# Mus musculus Sms, Spermine synthase

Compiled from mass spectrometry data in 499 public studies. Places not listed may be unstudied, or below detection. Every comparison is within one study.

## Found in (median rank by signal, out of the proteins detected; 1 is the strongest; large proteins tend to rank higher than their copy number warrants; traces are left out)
  rectus femoris muscle: no. 190 of 2700 (1 study)
  N9 microglia: no. 310 of 6300 (1 study)
  retinal progenitor cells: no. 450 of 4700 (1 study)
  lens fiber cells: no. 320 of 2300 (1 study)
  hippocampal CA pyramidal cell layer: no. 620 of 3800 (1 study)
  gastrocnemius muscle: no. 550 of 2700 (7 studies, 290 to 780)
  Ba/F3 cells: no. 770 of 4900 (3 studies, 660 to 1900)
  quadriceps muscle: no. 620 of 3100 (3 studies, 620 to 660)
  cortical neurons (Mus musculus with West Nile virus): no. 800 of 4800 (1 study)
  skeletal muscle: no. 680 of 3200 (16 studies, middle half 580 to 1100)
  extensor digitorum longus muscle: no. 720 of 3400 (2 studies, 550 to 880)
  dentate gyrus granule cell layer: no. 760 of 3700 (1 study)
  cultured hippocampal neurons: no. 830 of 4400 (1 study)
  NSC-34 cells: no. 1000 of 6300 (1 study)
  muscle: no. 760 of 3500 (3 studies, 460 to 910)
  morula: no. 740 of 3300 (3 studies, 720 to 800)
  MII oocytes: no. 1100 of 5200 (3 studies, 870 to 2500)
  neocortex: no. 1100 of 5100 (1 study)
  LLC cells: no. 1200 of 5500 (1 study)
  cortex: no. 1000 of 4200 (3 studies, 980 to 2300)
  BMA3.1A7 cells: no. 1200 of 5500 (1 study)
  activated splenocytes: no. 1100 of 5000 (1 study)
  primary neurons: no. 1600 of 9200 (1 study)
  reticulocytes: no. 820 of 2500 (1 study)
  embryonic cerebral cortex: no. 1300 of 6200 (2 studies, 750 to 1800)
  oocytes: no. 1000 of 3600 (5 studies, 640 to 1400)
  diaphragm: no. 1300 of 6100 (1 study)
  naive CD4+ T cells: no. 1100 of 3800 (3 studies, 930 to 2100)
  cortical astrocytes: no. 1400 of 6500 (1 study)
  IMG microglial cells: no. 1500 of 7700 (2 studies, 1200 to 1800)
  muscle stem cells: no. 1400 of 6900 (1 study)
  germinal vesicle oocytes: no. 1100 of 3800 (2 studies, 870 to 1300)
  cortical GFP-negative cells: no. 1200 of 4700 (1 study)
  2-cell embryo: no. 770 of 1800 (2 studies, 690 to 850)
  blood progenitor cells: no. 1600 of 8300 (1 study)
  spleen T cells: no. 1000 of 3300 (1 study)
  iKras PDAC cells: no. 1300 of 5100 (1 study)
  hippocampal neurons: no. 1600 of 7300 (2 studies, 1400 to 1700)
  frontal cortex: no. 1300 of 5400 (2 studies, 1200 to 1500)
  RAW264.7 cells: no. 1300 of 5300 (3 studies, 1000 to 1600)
  T cells: no. 1400 of 6100 (3 studies, 400 to 2700)
  8-cell embryo: no. 910 of 2400 (3 studies, 710 to 930)
  1-cell embryo: no. 850 of 2000 (2 studies, 740 to 950)
  RAW264.7 cells (Mus musculus with Streptococcus suis): no. 1000 of 2800 (1 study)
  4-cell embryo: no. 860 of 2000 (3 studies, 770 to 1000)
  blastocyst: no. 1300 of 4300 (4 studies, 1100 to 1300)
  tibialis anterior muscle: no. 850 of 1900 (4 studies, 560 to 1000)
  neural retina: no. 1500 of 6200 (2 studies, 1100 to 2000)
  peripheral nerve: no. 1100 of 2900 (1 study)
  lymph node T cells: no. 1700 of 7000 (1 study)
  B cells: no. 1500 of 6000 (3 studies, 560 to 2300)
  metaphase II oocytes: no. 810 of 1600 (1 study)
  oocytes and preimplantation embryos: no. 1000 of 2600 (1 study)
  fetal liver HSPCs: no. 1300 of 3800 (1 study)
  lens: no. 1100 of 3100 (2 studies, 920 to 1400)
  neuroblastoma tumor: no. 1900 of 8200 (2 studies, 1500 to 2200)
  blood plasma: no. 830 of 1600 (2 studies, 300 to 1400)
  pancreatic cancer cells: no. 1700 of 7100 (1 study)
  skin fibroblasts: no. 1500 of 5400 (1 study)
  anterior presomitic mesoderm: no. 1800 of 7500 (1 study)
  embryo head: no. 1800 of 7400 (1 study)
  neural stem cells: no. 1300 of 4000 (3 studies, 630 to 2100)
  late 2-cell embryo: no. 1500 of 5200 (2 studies, 930 to 2100)
  small cell lung cancer cells: no. 1600 of 5700 (1 study)
  head: no. 1600 of 5800 (1 study)
  somites: no. 1800 of 7500 (1 study)
  neural progenitor cells: no. 1400 of 4600 (2 studies, 1400 to 1500)
  activated B cells: no. 1900 of 7800 (2 studies, 1700 to 2000)
  cardiomyocytes: no. 1300 of 3900 (2 studies, 1000 to 1700)
  spinal cord: no. 1300 of 3500 (3 studies, 1100 to 1400)
  hippocampus: no. 1400 of 4300 (41 studies, middle half 1200 to 1800)
  preCFU-E bone marrow progenitors: no. 1400 of 4400 (1 study)
  CD4+ T cells: no. 1800 of 6600 (8 studies, middle half 1600 to 2300)
  natural killer cells: no. 1500 of 4600 (2 studies, 980 to 2000)
  thymus: no. 2000 of 7800 (3 studies, 1500 to 3400)
  cerebellum: no. 1600 of 5500 (9 studies, middle half 1100 to 1800)
  gastruloids: no. 1600 of 5000 (1 study)
  muscle-tendon junction: no. 1300 of 3400 (1 study)
  spleen B cells: no. 1700 of 5900 (2 studies, 1700 to 1800)
  flexor digitorum brevis muscle: no. 920 of 1700 (1 study)
  BV-2 cells: no. 1800 of 6100 (4 studies, 1200 to 2600)
  preMegE bone marrow progenitors: no. 1500 of 4200 (1 study)
  soleus muscle: no. 1600 of 4500 (6 studies, 460 to 1800)
  cerebral cortex: no. 1600 of 4800 (14 studies, middle half 1300 to 1800)
  γδT17 cells: no. 1800 of 6100 (1 study)
  leukemia stem cells: no. 1800 of 6100 (2 studies, 1600 to 2100)
  hypothalamus: no. 1800 of 6000 (5 studies, 1700 to 2000)
  T-cell blasts: no. 1500 of 4100 (1 study)
  naive CD8+ T cells: no. 1600 of 4700 (2 studies, 1600 to 1700)
  embryo: no. 1800 of 5400 (2 studies, 1500 to 2000)
  cytotoxic T cells: no. 2000 of 6600 (5 studies, 1600 to 2400)
  activated T cells: no. 1200 of 2300 (1 study)
  thalamus: no. 2300 of 8800 (1 study)
  striatum: no. 1900 of 6100 (6 studies, 1200 to 3100)
  prefrontal cortex: no. 1800 of 5600 (4 studies, 1600 to 2000)
  cortical neurons: no. 1800 of 5200 (8 studies, middle half 1300 to 1900)
  late 1-cell embryo: no. 1800 of 5200 (2 studies, 960 to 2600)
  spinal cord neural stem cells: no. 1800 of 5400 (1 study)
  full-grown oocytes: no. 1400 of 3200 (2 studies, 930 to 1800)
  olfactory bulb: no. 1500 of 3600 (3 studies, 1100 to 2500)
  cortical projection neurons: no. 940 of 1400 (1 study)
  triceps brachii muscle: no. 1100 of 2000 (1 study)
  cortical cultures: no. 1600 of 4200 (1 study)
  retina: no. 1700 of 4500 (10 studies, middle half 1000 to 1700)
  nucleus accumbens: no. 1500 of 3500 (2 studies, 970 to 2000)
  CD8+ T cells: no. 2000 of 6500 (14 studies, middle half 1300 to 2200)
  cortical cultures (Mus musculus with Human alphaherpesvirus 1): no. 1600 of 4100 (1 study)
  corpus callosum: no. 1800 of 5100 (2 studies, 1500 to 2200)
  posterior presomitic mesoderm: no. 2200 of 7400 (1 study)
  Hoxb8 progenitor cells: no. 1800 of 4800 (1 study)
  brain: no. 1800 of 5100 (39 studies, middle half 1600 to 2000)
  LM3 cells: no. 2000 of 5800 (1 study)
  pancreatic epithelial cells: no. 1900 of 5400 (1 study)
  B16 cells: no. 2000 of 5600 (1 study)
  heart infarct border zone: no. 1400 of 2900 (1 study)
  embryonic stem cells: no. 1900 of 5100 (22 studies, middle half 1600 to 2300)
  activated CD4+ T cells: no. 1800 of 4600 (2 studies, 1300 to 2300)
  brainstem: no. 1900 of 5000 (2 studies, 1500 to 2200)
  left ventricle: no. 1900 of 4900 (3 studies, 1700 to 2200)
  mini-oocytes: no. 2100 of 6000 (1 study)
  colon: no. 2400 of 8200 (4 studies, 1600 to 3500)
  spleen: no. 2100 of 6100 (11 studies, middle half 1900 to 2800)
  heart left ventricle: no. 1800 of 4200 (5 studies, 1200 to 2200)
  bone marrow-derived macrophages: no. 2000 of 5600 (10 studies, middle half 1800 to 2100)
  spinal cord stem cell cultures: no. 1900 of 4900 (1 study)
  marginal zone B cells: no. 1900 of 4900 (1 study)
  splenic marginal zone B cells: no. 1900 of 4900 (1 study)
  cortico-hippocampal neurons: no. 1700 of 3800 (1 study)
  nucleus pulposus: no. 1800 of 4300 (1 study)
  right ventricle: no. 2000 of 5000 (2 studies, 1900 to 2100)
  pre-B cells: no. 1600 of 3000 (2 studies, 1500 to 1600)
  Hoxb8-FL cells: no. 1500 of 2600 (1 study)
  NIH-3T3 cells: no. 2000 of 5000 (6 studies, 780 to 2900)
  bone marrow pro/pre-B cells: no. 1900 of 4200 (1 study)
  blood basophils: no. 1800 of 3700 (1 study)
  pluripotent stem cells: no. 2500 of 7000 (1 study)
  heart: no. 1900 of 4300 (22 studies, middle half 1700 to 2200)
  hematopoietic progenitor cells: no. 2400 of 6600 (1 study)
  ventral tegmental area: no. 1700 of 3200 (1 study)
  spermatocytes: no. 2500 of 7000 (1 study)
  C2C12 myotubes: no. 2100 of 4700 (2 studies, 1100 to 3000)
  gonadal white adipocytes: no. 2700 of 7600 (1 study)
  J774A.1 cells: no. 2400 of 5900 (1 study)
  Th2 cells: no. 2600 of 7200 (2 studies, 2400 to 2800)
  CLU177 cells: no. 2000 of 4100 (1 study)
  immortalized bone marrow-derived macrophages: no. 2200 of 4800 (4 studies, 1700 to 2300)
  C2C12 cells: no. 2500 of 6100 (2 studies, 1900 to 3100)
  Neuro-2a cells: no. 2700 of 6900 (3 studies, 1900 to 3500)
  osteoclasts: no. 1900 of 3400 (1 study)
  GT1-7 cells: no. 2000 of 3700 (1 study)
  mammary tumor cells: no. 1700 of 2800 (2 studies)
  embryonic fibroblasts: no. 2600 of 6400 (17 studies, middle half 1600 to 3400)
  cardiac outflow tract: no. 2600 of 6200 (1 study)
  lung: no. 2600 of 6000 (12 studies, middle half 2200 to 3000)
  Pfa1 cells: no. 2100 of 4100 (1 study)
  testis: no. 3000 of 7800 (4 studies, 1700 to 3700)
  hepatoma cells: no. 3200 of 8600 (1 study)
  Y1 cells: no. 2000 of 3400 (1 study)
  Th17 cells: no. 2400 of 4600 (2 studies, 1900 to 2800)
  lung tumor: no. 2500 of 5000 (2 studies, 2300 to 2600)
  small intestine: no. 2900 of 6900 (1 study)
  AML cells: no. 2600 of 5600 (1 study)
  right atrium: no. 2600 of 5500 (1 study)
  preosteoclasts: no. 2700 of 5600 (1 study)
  induced regulatory T cells: no. 2200 of 3800 (1 study)
  cortical thymic epithelial cells: no. 2000 of 2900 (1 study)
  stomach: no. 3200 of 8000 (2 studies, 3100 to 3300)
  primary myoblasts: no. 2800 of 6000 (1 study)
  peritoneal exudate cells: no. 2600 of 4700 (1 study)
  alveolar type 2 cells: no. 2300 of 3700 (1 study)
  immortalized macrophages: no. 2700 of 4900 (1 study)
  spinal cord macrophages: no. 3500 of 8400 (1 study)
  peritoneal mast cells: no. 2600 of 4700 (1 study)
  lung neutrophils: no. 2500 of 4200 (1 study)
  lung adenocarcinoma cells: no. 2900 of 5500 (1 study)
  CGR8 cells: no. 3000 of 6000 (1 study)
  lung fibroblasts: no. 3300 of 7100 (1 study)
  mIMCD3 cells: no. 2900 of 5400 (1 study)
  kidney: no. 3000 of 5800 (15 studies, middle half 2800 to 3200)
  mast cells: no. 3200 of 6600 (1 study)
  Hepa 1-6 cells: no. 3500 of 7800 (1 study)
  left atrium: no. 3000 of 5500 (1 study)
  thoracic aorta: no. 3600 of 7900 (1 study)
  sciatic nerve: no. 2800 of 4900 (4 studies, 1300 to 4700)
  dentate gyrus: no. 2800 of 4700 (1 study)
  ovary: no. 3400 of 6900 (2 studies, 2800 to 4000)
  pelvis: no. 3200 of 6100 (1 study)
  forebrain excitatory neurons: no. 2800 of 4700 (1 study)
  femur: no. 3300 of 6200 (1 study)
  tenocytes: no. 3300 of 6200 (1 study)
  blood myeloid cells: no. 3300 of 6000 (1 study)
  bone marrow neutrophils: no. 2700 of 4100 (2 studies, 2700 to 2800)
  bEnd.3 cells: no. 3100 of 5300 (2 studies, 2600 to 3600)
  forearm bone: no. 3400 of 6400 (1 study)
  pancreatic cancer organoids: no. 3100 of 5100 (1 study)
  B16-F10 cells: no. 3700 of 7400 (1 study)
  bone marrow monocytes: no. 2900 of 4200 (1 study)
  kidney tubules: no. 3500 of 6100 (2 studies, 3300 to 3600)
  microglia: no. 3700 of 6300 (5 studies, 1200 to 4000)
  ML-1 cells: no. 3900 of 7000 (1 study)
  fibroblasts: no. 4200 of 7900 (1 study)
  pancreas: no. 4100 of 7400 (2 studies, 3200 to 5000)
  round spermatids: no. 4000 of 7000 (1 study)
  spermatogonia: no. 4100 of 7300 (1 study)
  epididymal white adipose tissue: no. 4000 of 6700 (2 studies, 3400 to 4600)
  astrocytes: no. 3900 of 6200 (1 study)
  E0771 cells: no. 4000 of 6000 (1 study)
  cultured microglia: no. 4400 of 7000 (1 study)
  dorsal root ganglion: no. 4600 of 7900 (3 studies, 2700 to 4700)
  liver: no. 4300 of 6600 (8 studies, middle half 3700 to 4500)
  intestine: no. 4600 of 7600 (3 studies, 2500 to 4900)
  colon epithelial cells: no. 4400 of 6800 (3 studies, 2000 to 4700)
  liver sinusoidal endothelial cells: no. 4300 of 6500 (1 study)
  visceral adipose tissue: no. 5100 of 8700 (1 study)
  brain endothelial cells: no. 4600 of 7200 (1 study)
  bone marrow inflammatory monocytes: no. 4500 of 6700 (1 study)
  hippocampal graft (Homo sapiens with Mus musculus): no. 5100 of 7600 (1 study)
  brown adipose tissue: no. 5400 of 7900 (1 study)
  subcutaneous adipose tissue: no. 5700 of 8700 (1 study)
  glomeruli: no. 6500 of 9700 (1 study)

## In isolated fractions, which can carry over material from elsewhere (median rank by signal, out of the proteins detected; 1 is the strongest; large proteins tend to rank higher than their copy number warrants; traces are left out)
  gastrocnemius muscle, soluble fraction: no. 400 of 4300 (1 study)
  bone marrow neutrophils, neutrophil extracellular traps (Mus musculus with SFTS virus): no. 420 of 4200 (1 study)
  hippocampus, cytosol: no. 750 of 7800 (1 study)
  skeletal muscle, soluble fraction: no. 480 of 3100 (1 study)
  cerebral cortex, cytosol: no. 940 of 8200 (1 study)
  bone marrow, cytoplasm: no. 930 of 7300 (1 study)
  embryonic stem cells, nucleus: no. 830 of 4200 (1 study)
  embryonic stem cells, cytosol: no. 760 of 3300 (1 study)
  bone marrow neutrophils, neutrophil extracellular traps: no. 1000 of 4600 (1 study)
  heart left ventricle, soluble fraction: no. 1300 of 5500 (1 study)
  brown adipose tissue, mitochondria: no. 1200 of 4300 (1 study)
  embryonic stem cells, chromatin: no. 1700 of 7900 (1 study)
  mesothelial cells, cytosol: no. 1300 of 4200 (1 study)
  bone marrow, membranes: no. 1800 of 8500 (1 study)
  cortical neuron soma, soma: no. 1500 of 5800 (1 study)
  cortical neuron neurites, neurites: no. 1300 of 4500 (1 study)
  hippocampus, synaptosomes: no. 2000 of 8100 (1 study)
  cerebral cortex, synaptoneurosomes: no. 2200 of 8600 (1 study)
  cerebral cortex, synaptosomes: no. 2300 of 8100 (1 study)

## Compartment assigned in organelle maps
  cytosol: E14TG2a cells

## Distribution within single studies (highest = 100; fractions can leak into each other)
  right ventricle 100, left ventricle 89, right atrium 69, left atrium 48
  brain 100, kidney 39, liver 23
  spleen 100, thymus 86
  BV-2 cells 100, cultured microglia 16, microglia 14
  brain 100, kidney 49, liver 23
  skeletal muscle 100, heart 80, bone marrow 21, brain 18, down to large intestine 6
  dorsal spinal cord 100, sciatic nerve 39, dorsal root ganglion 37, paw skin 10
  fractions of neural stem cells: cytosol 100, whole 43, nucleus 7

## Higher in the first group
  mouse E14Tg2a embryonic stem cells; serum/LIF steady state vs 2iL ground state: 1.5x (n=3)
  mouse E14Tg2a embryonic stem cells; 2iL to serum/LIF for 1 day vs 2iL: 1.5x (n=3)
  mouse E14Tg2a embryonic stem cells; 2iL to serum/LIF for 7 days vs 2iL: 1.8x (n=3)
  medium conditioned for 24 h by gonadal white adipose tissue adipocytes from high-fat-diet-fed mice; medium from Atg7 knockout adipocytes vs medium from wild type adipocytes, both on high-fat diet: 1.6x (n=4)
  hearts of adult C57BL/6J mice; Alpk3 W1538X mutant (control AAV9) vs wild type: 1.6x (n=5)
  whole lenses of postnatal day 1 C57BL/6J mice vs whole lenses of embryonic day 15.5 C57BL/6J mice; postnatal day 1 vs embryonic day 15.5, wild type: 1.5x (n=3)
  cytoplasmic fraction of livers from 3-month-old C57BL/6 mice; hepatocyte-specific Atg7 knockout vs control: 5.8x
  allograft tumors of mouse melanoma cells grown in C57BL/6 mice; Ndufs4 knockout vs non-targeting control: 1.4x (n=4)
  naive CD4+ T cells purified from spleens of mice; 24 h activation with anti-CD3/CD28 vs resting, young mice: 1.6x (n=3)

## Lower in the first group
  brain of C57BL/6J mice; 4 weeks vs 1 week of age: 1.6x (n=9)
  cerebrospinal fluid of 3-month-old C57BL/6J mice; pexidartinib (PLX3397) microglia depletion vs untreated control: 2.3x (n=9)
  mouse embryonic fibroblasts and early iPSC colonies during reprogramming with Yamanaka factors; CYLD-deficient vs wild-type, day 3 of reprogramming: 3.9x (n=3)
  mouse embryonic fibroblasts and early iPSC colonies during reprogramming with Yamanaka factors; CYLD-deficient vs wild-type, day 4 of reprogramming: 1.9x (n=3)
  mouse embryonic fibroblasts and early iPSC colonies during reprogramming with Yamanaka factors; day 3 vs day 0 of reprogramming, CYLD-deficient: 1.7x (n=3)
  gastrocnemius muscle of adult male mice; COX10 knockout vs wild type: 3.8x (n=3)
  hippocampus of 10-week-old male mice; CMTR1 conditional knockout (Emx1-Cre) vs wild type: 1.4x (n=4)
  neutrophils differentiated from mouse Hoxb8 cells for 4 days vs mouse Hoxb8 cell-derived progenitors, before differentiation; day 4 neutrophils vs day 0 progenitors, control cells: 2.5x (n=3)
  liver of C57BL/6J mice; 4 weeks vs 1 week of age: quantified only in 1 week (n=10)
  quiescent primary lung fibroblasts from mice, grown to confluence in culture; 32 °C vs 37 °C, both in 350 mOsm/l medium: 1.6x (n=2)
  cultured primary mouse mast cells; IL-4 vs untreated: 1.7x (n=4)
  cultured primary mouse mast cells; IgE and IL-4 vs untreated: 2.2x (n=4)
  mouse prostate cancer MPC3 cells; RNF185 shRNA knockdown vs empty pLKO vector control: quantified only in pLKO control (n=3)
  neural stem cells differentiated in culture from mouse E14 embryonic stem cells; Mettl9 knockout vs wild type: 1.9x (n=3)
  mouse NIH/3T3 fibroblasts; cycloheximide vs control: 1.9x (n=4)
  sorted male germ cells from mouse testis; early diplotene vs late pachytene spermatocytes: 2.1x (n=3)

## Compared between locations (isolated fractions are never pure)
  extracellular vesicles from mouse 4T1 breast cancer cells; MoVes vs large EVs: 4.1x lower (n=3)
  Mus musculus; brain capillary fraction vs whole brain lysate: 12x lower (n=4)
  Mus musculus; isolated brain endothelial cells vs full brain tissue: 16x lower (n=4)
  Mus musculus; cTECs vs mTECs: 1.3x higher (n=3)
  Mus musculus; dorsal spinal cord vs dorsal root ganglia: 2.7x higher (n=6)
  FACS-sorted cells from mouse embryonic stem cell-derived gastruloids; BFP-positive vs reporter-negative cells: 1.5x higher (n=3)
  Mus musculus; kidney vs brain: 2.6x lower (n=2)
  Mus musculus; kidney vs brain: 2.1x lower (n=2)
  Mus musculus nuclear extract; kidney vs liver, ZT10: 4x higher (n=3)
  heart tissue of mice; left atrium vs left ventricle: 1.8x lower (n=3)
  Mus musculus; liver vs brain: 4.3x lower (n=2)
  Mus musculus; liver vs brain: 4.5x lower (n=2)
  Mus musculus nuclear extract; lung vs liver, ZT10: 3x higher (n=3)
  mouse neural stem cells; nucleus vs whole cell input: 6.5x lower (n=4)
  mouse neural stem cells; nucleus vs cytosol: 15x lower (n=4)
  Mus musculus; pDC vs cDC1: 2.7x higher (n=4)
  Mus musculus; pDC vs cDC2: 2.2x higher (n=4)
  Mus musculus; outer nuclear layer vs photoreceptor segments, in control mice: 1.7x higher (n=6)
  Mus musculus T-cell blasts; exosomes vs parental cell lysate: 6.1x lower (n=3)
  soleus muscle of mice, dissected into parts; tendon vs central muscle: 5.2x lower (n=4)
  soleus muscle of mice, dissected into parts; tendon vs muscle-tendon junction: 4.9x lower (n=4)

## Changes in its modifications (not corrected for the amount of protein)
  Y147 phosphotyrosine (P97355): mouse NMuMG mammary epithelial cells stably expressing the indicated construct; Fgfr2 lacking exon 18 vs full-length Fgfr2: 4.5x higher (n=3)